Title: Staphylococcus aureus Uncharacterized protein (SAUSA300_1581) [A0A0H2XG02]

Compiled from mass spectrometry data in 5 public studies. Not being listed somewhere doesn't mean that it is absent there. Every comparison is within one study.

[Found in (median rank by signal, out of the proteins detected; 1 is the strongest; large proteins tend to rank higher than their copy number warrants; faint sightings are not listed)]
• cultured cells	#560 of 1400 (4 studies, 13 to 950)

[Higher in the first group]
• 16 h vs 3 h of growth — cells of Staphylococcus aureus USA300 LAC grown in TSB — 3.5x (n=4)
• growth in milk vs growth on bovine serum — Staphylococcus aureus JE2 (MRSA) cultures grown on agar — 2x (n=5)

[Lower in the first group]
• 6 µM L15 (5 h) vs DMSO — Staphylococcus aureus USA300 Lac (JE2) cells — 5.3x (n=4)
• cefazolin (16 µg/mL) vs untreated — Staphylococcus aureus USA300 JE2 cultures in BHI broth — 2.7x (n=3)
• growth on bovine serum vs growth on BHI — Staphylococcus aureus JE2 (MRSA) cultures grown on agar — 4x (n=5)
• growth in milk vs growth on BHI — Staphylococcus aureus JE2 (MRSA) cultures grown on agar — 2.2x (n=5)